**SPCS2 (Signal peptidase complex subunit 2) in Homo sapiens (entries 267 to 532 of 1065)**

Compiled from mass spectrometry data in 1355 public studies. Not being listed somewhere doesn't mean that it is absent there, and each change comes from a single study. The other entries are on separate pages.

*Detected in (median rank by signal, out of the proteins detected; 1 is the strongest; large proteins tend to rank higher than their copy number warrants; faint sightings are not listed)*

  chronic lymphocytic leukemia cells  no. 940 of 3600 (2 studies, 930 to 950)
  MOLM-13 cells  no. 1100 of 4800 (4 studies, 880 to 1400)
  hTERT RPE-1 cells  no. 1300 of 7100 (3 studies, 1100 to 2500)
  GAMG cells  no. 1300 of 7000 (2 studies, 1100 to 1500)
  synovial fibroblasts  no. 1200 of 6000 (1 study)
  peripheral blood AML blasts  no. 1200 of 5500 (1 study)
  MKL-1 cells (Homo sapiens with Merkel cell polyomavirus)  no. 990 of 3900 (1 study)
  glioblastoma stem cells  no. 850 of 2900 (2 studies, 560 to 1100)
  liver endothelial cells  no. 1500 of 8400 (1 study)
  platelets  no. 940 of 3500 (5 studies, 210 to 1900)
  SK-HEP-1 cells  no. 950 of 3600 (1 study)
  fibroblasts (Homo sapiens with human cytomegalovirus)  no. 1300 of 6600 (1 study)
  NT2 cells  no. 1200 of 6100 (2 studies, 1100 to 1400)
  LGG275 astrocytoma cells  no. 1200 of 5300 (1 study)
  Panc-1 cells  no. 1300 of 6200 (6 studies, 470 to 2100)
  OECM-1 cells  no. 1300 of 6700 (1 study)
  WaGa cells (Homo sapiens with Merkel cell polyomavirus)  no. 1000 of 4200 (1 study)
  enteroids  no. 1300 of 6300 (1 study)
  lung endothelial cells  no. 1500 of 8500 (1 study)
  skin tumor  no. 1300 of 6500 (1 study)
  NCI-H292 cells  no. 1200 of 6000 (1 study)
  craniopharyngioma  no. 970 of 3600 (1 study)
  mesenchymal stem cells  no. 1100 of 4800 (4 studies, 460 to 1400)
  MCF10A cells  no. 1200 of 5600 (9 studies, middle half 1100 to 2000)
  HPAF-II cells  no. 1000 of 3800 (2 studies, 830 to 1200)
  cervical squamous cell carcinoma cells  no. 1300 of 6300 (1 study)
  peripheral blood leukemia cells  no. 1200 of 5600 (3 studies, 1000 to 1300)
  Huh7 cells (Homo sapiens with Zika virus)  no. 700 of 1800 (1 study)
  cancer-associated fibroblasts  no. 1400 of 6700 (2 studies, 670 to 2000)
  coronary artery endothelial cells  no. 1000 of 3900 (2 studies, 860 to 1200)
  OMM2.5 cells  no. 960 of 3400 (1 study)
  BEAS-2B cells  no. 1200 of 5100 (2 studies, 1100 to 1200)
  RERF-LC-KJ cells  no. 940 of 3300 (1 study)
  HaCaT cells  no. 1300 of 5800 (5 studies, 950 to 1500)
  sonicate fluid  no. 870 of 2700 (1 study)
  SUM159PT cells  no. 1200 of 5500 (5 studies, 690 to 2300)
  amnion  no. 760 of 2100 (1 study)
  AGS cells  no. 1200 of 5300 (3 studies, 1100 to 1700)
  A549 cells (Homo sapiens with Influenza B virus)  no. 1200 of 5300 (1 study)
  muscle-tendon tissue  no. 910 of 3000 (1 study)
  NCI-H2030 cells  no. 1300 of 5600 (2 studies, 1100 to 1400)
  pancreatic cancer cell lines  no. 990 of 3500 (1 study)
  myoblasts (Homo sapiens with Zika virus)  no. 960 of 3300 (1 study)
  Ramos cells  no. 1100 of 4500 (5 studies, 650 to 2600)
  gastric tumor tissue  no. 640 of 1500 (1 study)
  ERα-CALUX cells  no. 1200 of 4700 (1 study)
  thyroid gland  no. 1100 of 4000 (3 studies, 780 to 1100)
  leukemic stem/progenitor cells  no. 1500 of 7800 (1 study)
  U-87 MG cells  no. 1400 of 7400 (3 studies, 1000 to 1600)
  pluripotent stem cell-derived neurons  no. 1100 of 4100 (1 study)
  BPH1 cells  no. 670 of 1600 (1 study)
  iPSC-derived cardiomyocyte differentiation culture  no. 1100 of 4400 (1 study)
  bronchial epithelial cells (Homo sapiens with Severe acute respiratory syndrome coronavirus 2)  no. 1200 of 5400 (1 study)
  H1944 cells  no. 880 of 2700 (1 study)
  blood neutrophils  no. 1000 of 3500 (10 studies, middle half 840 to 1200)
  thrombus  no. 820 of 2300 (1 study)
  HSC-6 cells  no. 970 of 3200 (1 study)
  Jurkat cells  no. 1400 of 6500 (15 studies, middle half 1200 to 1900)
  tumor pericytes  no. 1300 of 5600 (1 study)
  HFFF2 cells (Homo sapiens with Human betaherpesvirus 5)  no. 1400 of 6800 (1 study)
  cerebral organoids  no. 1300 of 6100 (6 studies, 730 to 1800)
  MM6 cells  no. 1300 of 5900 (1 study)
  endometrial stromal cells  no. 610 of 1300 (1 study)
  HEK293T cells  no. 1300 of 5500 (42 studies, middle half 960 to 1900)
  ovarian tumor  no. 1500 of 7300 (3 studies, 1300 to 2000)
  cultured adipocytes  no. 1300 of 6000 (1 study)
  liver  no. 1200 of 4700 (21 studies, middle half 830 to 1300)
  myoblasts  no. 1000 of 3400 (1 study)
  low-grade serous ovarian carcinoma cell lines  no. 1300 of 5500 (1 study)
  colon organoids  no. 1300 of 5400 (2 studies, 930 to 1600)
  PNT1A cells  no. 1300 of 5300 (1 study)
  Huh7 cells (Homo sapiens with SARS coronavirus)  no. 1400 of 6500 (1 study)
  KGN cells  no. 1100 of 4100 (3 studies, 1100 to 1400)
  Mono-Mac-6 cells  no. 1300 of 6000 (1 study)
  LNCaP AI cells  no. 1400 of 6700 (1 study)
  T24 cells  no. 1300 of 5700 (3 studies, 1100 to 3700)
  cardiac endothelial cells  no. 1600 of 8400 (1 study)
  urinary bladder  no. 960 of 3100 (2 studies, 520 to 1400)
  HMC3 cells  no. 1600 of 8100 (2 studies, 460 to 2700)
  KM12SM cells  no. 1400 of 6700 (1 study)
  skin-derived mast cells  no. 1100 of 4100 (1 study)
  PC-3 cells  no. 1300 of 5800 (10 studies, middle half 1200 to 1700)
  BT40 cells  no. 1200 of 4600 (1 study)
  blood  no. 1000 of 3400 (1 study)
  lung microvascular endothelial cells  no. 1200 of 4600 (1 study)
  THP-1 cells (Homo sapiens with Mycobacterium marinum)  no. 980 of 3100 (1 study)
  SW480 cells  no. 1400 of 6700 (8 studies, middle half 1400 to 1600)
  HT-29 cells  no. 1500 of 7100 (6 studies, 480 to 3000)
  naive B cells  no. 1000 of 3300 (2 studies, 990 to 1000)
  CD34+ bone marrow cells  no. 1100 of 4100 (1 study)
  AML blasts  no. 1400 of 5800 (2 studies, 1100 to 1600)
  myotubes  no. 1100 of 3700 (2 studies, 960 to 1200)
  hepatocytes  no. 1100 of 3500 (7 studies, 590 to 1300)
  HFE145 cells  no. 870 of 2400 (1 study)
  colorectal tumor  no. 1100 of 4000 (5 studies, 800 to 2200)
  HLE-B3 cells  no. 1200 of 4600 (1 study)
  MD55A3 cells  no. 1600 of 7700 (1 study)
  chorionic villi  no. 500 of 770 (1 study)
  lung  no. 1200 of 4700 (7 studies, 900 to 2200)
  Huh-7 Lunet cells  no. 940 of 2700 (1 study)
  UT-7 cells  no. 1400 of 5900 (1 study)
  H4 neuroglioma cells  no. 1100 of 3500 (1 study)
  CaOV3 cells  no. 1300 of 5000 (1 study)
  iPSC-derived microglia  no. 1300 of 4800 (4 studies, 740 to 2900)
  HepaRG cells  no. 850 of 2200 (2 studies, 820 to 890)
  HGEK-16 gingival keratinocytes  no. 1000 of 3100 (1 study)
  NBL-S cells  no. 1100 of 3900 (1 study)
  EBC-1 cells  no. 1300 of 5000 (2 studies, 1100 to 1500)
  synovial membrane  no. 1500 of 7000 (1 study)
  CD8+ T cells  no. 890 of 2400 (4 studies, 610 to 1400)
  hepatocyte spheroids  no. 1000 of 3200 (3 studies, 660 to 1300)
  SW1990 cells  no. 1500 of 7000 (1 study)
  jejunal enteroids  no. 1500 of 6700 (1 study)
  activated CD4+ T cells  no. 1100 of 3400 (1 study)
  glioblastoma cells  no. 1500 of 6400 (5 studies, 920 to 2700)
  LNCaP cells  no. 1400 of 6000 (7 studies, 1000 to 2500)
  cardiac organoids  no. 1300 of 5200 (2 studies, 1300 to 1400)
  LS180 cells  no. 1900 of 11000 (1 study)
  gingival epithelial cells  no. 620 of 1100 (1 study)
  maternal-fetal contact region  no. 650 of 1200 (1 study)
  tumor  no. 1500 of 6200 (1 study)
  TEX cells  no. 1500 of 6800 (1 study)
  ML-2 cells  no. 1400 of 5800 (1 study)
  embryonic stem cells  no. 1600 of 7100 (6 studies, 1000 to 4400)
  PLB-985 cells  no. 1400 of 5900 (1 study)
  cortical organoids  no. 1300 of 4900 (4 studies, 980 to 2700)
  U937 cells  no. 1400 of 5400 (6 studies, 1200 to 1700)
  Huh1 cells  no. 1400 of 5900 (2 studies, 1400 to 1500)
  trophoblast stem cells  no. 1300 of 5200 (2 studies, 710 to 2000)
  mobilized peripheral blood CD34+ cells  no. 1700 of 8300 (1 study)
  esophageal epithelium  no. 940 of 2500 (1 study)
  breast tumor  no. 1200 of 4400 (6 studies, 600 to 1800)
  brain microvascular endothelial cells  no. 1300 of 4900 (5 studies, 960 to 1600)
  SNU-C5 cells (Homo sapiens with Escherichia coli)  no. 1800 of 9100 (1 study)
  induced regulatory T cells  no. 1100 of 3500 (1 study)
  small airway  no. 970 of 2600 (1 study)
  Flp-In T-REx 293 cells  no. 1700 of 8300 (1 study)
  organotypic epidermis  no. 1500 of 6700 (1 study)
  endothelial colony forming cells  no. 1700 of 8300 (1 study)
  pancreatic cancer cells  no. 1500 of 6300 (3 studies, 630 to 4000)
  intervertebral disc (Homo sapiens with Mycobacterium tuberculosis)  no. 710 of 1400 (1 study)
  blood platelets  no. 960 of 2600 (4 studies, 560 to 1400)
  intestine  no. 930 of 2400 (2 studies, 840 to 1000)
  GSC456 glioblastoma stem cells  no. 1600 of 7000 (1 study)
  SNU-387 cells  no. 1500 of 6300 (2 studies, 1100 to 1900)
  MIA PaCa-2 cells  no. 1400 of 5600 (8 studies, middle half 1300 to 1600)
  prostate tumor xenograft  no. 740 of 1500 (1 study)
  THP-1 cells  no. 1300 of 4600 (18 studies, middle half 760 to 1500)
  KG-1a cells  no. 1500 of 6000 (1 study)
  adipose-derived stem cells  no. 1100 of 3100 (1 study)
  JJN-3 cells  no. 1800 of 8400 (1 study)
  lung tumor  no. 1300 of 4700 (5 studies, 800 to 2400)
  esophagus  no. 1100 of 3400 (5 studies, 870 to 2400)
  Expi293F cells  no. 1100 of 3400 (1 study)
  MNT-1 cells  no. 1500 of 5800 (2 studies, 1200 to 1800)
  MRC-5 cells  no. 960 of 2400 (2 studies, 580 to 1300)
  coronary artery smooth muscle cells  no. 1200 of 3600 (2 studies, 1100 to 1300)
  stem cell-derived cardiomyocyte aggregates  no. 1200 of 4000 (1 study)
  interventricular septum  no. 1500 of 5400 (1 study)
  LN-18 cells  no. 940 of 2300 (1 study)
  PL-21 cells  no. 1500 of 5700 (1 study)
  colon submucosa/wall  no. 1100 of 3000 (1 study)
  DU145 cells  no. 1600 of 6200 (2 studies, 1500 to 1600)
  BT-20 cells  no. 1500 of 6000 (2 studies, 930 to 2100)
  skin organoid epidermis  no. 1700 of 7100 (1 study)
  HK-2 cells  no. 1300 of 4600 (2 studies, 750 to 1900)
  H292 cells  no. 810 of 1700 (1 study)
  skin  no. 1200 of 3400 (9 studies, middle half 930 to 2000)
  glomeruli  no. 1300 of 4000 (2 studies, 1200 to 1300)
  HD-MB03 cells  no. 1300 of 4300 (2 studies, 860 to 1800)
  H1299 cells  no. 1700 of 7300 (3 studies, 610 to 2200)
  A375 cells  no. 1500 of 6000 (13 studies, middle half 1000 to 2600)
  KM12C cells  no. 1600 of 6800 (1 study)
  MDA-MB-231 cells  no. 1400 of 4700 (33 studies, middle half 1100 to 1800)
  HCCLM3 cells  no. 1500 of 5800 (1 study)
  U2OS cells  no. 1400 of 4800 (20 studies, middle half 950 to 1800)
  tonsil  no. 1200 of 3600 (2 studies)
  NALM-6 cells  no. 1800 of 8100 (1 study)
  luminal progenitor cells  no. 1500 of 5800 (1 study)
  HEK293 cells  no. 1600 of 6000 (45 studies, middle half 1100 to 1900)
  HT-1080 cells  no. 1400 of 5000 (5 studies, 870 to 2200)
  aortic valve  no. 1200 of 3800 (1 study)
  colon mucosa  no. 1300 of 4200 (3 studies, 760 to 1900)
  SNU-C5 cells  no. 1800 of 8000 (1 study)
  low-density neutrophils  no. 1200 of 3200 (1 study)
  CFPAC-1 cells  no. 950 of 2200 (2 studies, 860 to 1000)
  BT-474 cells  no. 1800 of 7700 (2 studies, 880 to 2700)
  HMEC-1 cells  no. 1200 of 3300 (1 study)
  T47D cells  no. 1200 of 3800 (7 studies, 810 to 2800)
  MUTZ-3 cells  no. 1300 of 4200 (1 study)
  bronchial epithelial cells  no. 1200 of 3700 (3 studies, 460 to 2000)
  intracellular in epithelial cells (Pseudomonas aeruginosa with Homo sapiens)  no. 1300 of 4200 (1 study)
  temporal artery  no. 1300 of 4200 (1 study)
  MCF7 and T47D cells  no. 1800 of 7400 (1 study)
  skin mast cells  no. 1100 of 2900 (1 study)
  urothelial cells (Homo sapiens with BK polyomavirus)  no. 1800 of 7500 (1 study)
  podocytes  no. 1100 of 2700 (2 studies, 930 to 1200)
  iPSC-derived midbrain progenitor cells  no. 1700 of 6700 (1 study)
  DLD-1 cells  no. 1300 of 4200 (8 studies, middle half 1000 to 1600)
  exocrine pancreas parenchyma  no. 1000 of 2500 (1 study)
  epithelium overlying fibroblastic foci  no. 1000 of 2500 (1 study)
  KURAMOCHI cells  no. 1500 of 5100 (1 study)
  diffuse intrinsic pontine glioma cells  no. 1100 of 2600 (1 study)
  breast lobules  no. 620 of 900 (1 study)
  RCC4 cells  no. 1600 of 6300 (1 study)
  medulloblastoma tumor  no. 1900 of 8300 (1 study)
  N/TERT keratinocytes  no. 1400 of 4700 (1 study)
  teratoma  no. 1200 of 3400 (1 study)
  hepatic progenitor cells  no. 1200 of 3400 (1 study)
  adipocytes  no. 1300 of 3700 (2 studies, 1100 to 1400)
  LS174T cells  no. 1400 of 4700 (2 studies, 740 to 2100)
  HEL92.1.7 cells  no. 1600 of 5800 (1 study)
  SK-BR-3 cells  no. 1600 of 5600 (3 studies, 1300 to 2700)
  OVSAHO cells  no. 1500 of 5000 (1 study)
  RPTEC/TERT1 cells  no. 1300 of 4000 (1 study)
  SET-2 cells  no. 1600 of 5900 (1 study)
  SK-N-BE(2) cells (Homo sapiens with Human alphaherpesvirus 3)  no. 1600 of 5600 (1 study)
  pancreatic duct-like organoids  no. 1500 of 5200 (2 studies, 790 to 2200)
  liver microtissues  no. 760 of 1300 (1 study)
  ES-2 cells  no. 1500 of 4800 (1 study)
  HFFF2 cells  no. 1700 of 6700 (1 study)
  subcutaneous adipose tissue  no. 1500 of 4800 (2 studies, 960 to 2000)
  fibroblastic foci  no. 940 of 2000 (2 studies, 550 to 1300)
  jejunal mucosa  no. 1700 of 6400 (1 study)
  thyroid  no. 960 of 2100 (2 studies, 780 to 1100)
  memory T cells  no. 1600 of 5500 (1 study)
  A549 cells (Homo sapiens with Human adenovirus C serotype 5)  no. 1600 of 5600 (1 study)
  terminal ileum  no. 830 of 1500 (1 study)
  T-REx-293 cells  no. 1800 of 7100 (2 studies, 1300 to 2300)
  epidermal keratinocytes  no. 1200 of 3400 (2 studies, 92 to 2400)
  pancreatic stroma  no. 1600 of 5300 (1 study)
  HEK293T cells (Homo sapiens with Severe acute respiratory syndrome coronavirus 2)  no. 1500 of 5200 (1 study)
  breast  no. 1400 of 4200 (4 studies, 580 to 1700)
  pancreatic tumor epithelium  no. 1200 of 3200 (1 study)
  HCT116 cells  no. 1600 of 5400 (31 studies, middle half 1200 to 1900)
  LN-229 cells  no. 1200 of 2900 (1 study)
  SK-N-SH cells (Homo sapiens with West Nile virus)  no. 1200 of 3200 (1 study)
  WM-266-4 cells  no. 1100 of 2500 (1 study)
  QH cells  no. 1300 of 3500 (1 study)
  jejunal enterocytes  no. 1700 of 6200 (1 study)
  induced neurons  no. 1700 of 5900 (5 studies, 870 to 3300)
  iPSC-derived podocytes  no. 1300 of 3400 (1 study)
  SK-N-SH cells (Homo sapiens with Severe acute respiratory syndrome coronavirus 2)  no. 1500 of 4600 (1 study)
  internal thoracic artery endothelial cells  no. 1200 of 3000 (1 study)
  fibroblasts (Homo sapiens with Murine respirovirus)  no. 1900 of 7300 (1 study)
  HK-2 cells (Homo sapiens with Severe acute respiratory syndrome coronavirus 2)  no. 1400 of 4300 (1 study)
  iPS cells  no. 1300 of 3400 (5 studies, 900 to 1800)
  kidney  no. 1400 of 3800 (4 studies, 900 to 1900)
  urothelial cells  no. 1900 of 7500 (1 study)
  LUHMES cells  no. 1500 of 4700 (2 studies, 1400 to 1600)
  KG-1 cells  no. 1700 of 6000 (1 study)
  SNU-423 cells  no. 1800 of 6600 (1 study)
  breast cell lines  no. 1100 of 2300 (1 study)
  MO3.13 cells  no. 1100 of 2400 (2 studies, 880 to 1300)
  neural stem cell spheroids  no. 1100 of 2600 (1 study)
  intestinal epithelial cell monolayers  no. 1600 of 5500 (1 study)
  stem cell-derived cerebral organoids  no. 1600 of 5600 (1 study)
  SK-OV-3 cells  no. 1500 of 4400 (4 studies, 640 to 1700)
  NIH:OVCAR-3 cells  no. 1600 of 4900 (1 study)
  epidermis of skin equivalent  no. 1300 of 3700 (1 study)
  kidney organoids  no. 1400 of 3800 (2 studies, 940 to 1800)
  SKOV3-IP1 cells  no. 1800 of 6300 (1 study)
  Capan-2 cells  no. 1100 of 2400 (3 studies, 520 to 1300)
  UM-UC-3 cells  no. 1600 of 5200 (1 study)
  colorectal adenoma  no. 1600 of 5200 (2 studies, 1500 to 1700)
  HGEK-16 gingival keratinocytes (Homo sapiens with Aggregatibacter aphrophilus)  no. 1300 of 3300 (1 study)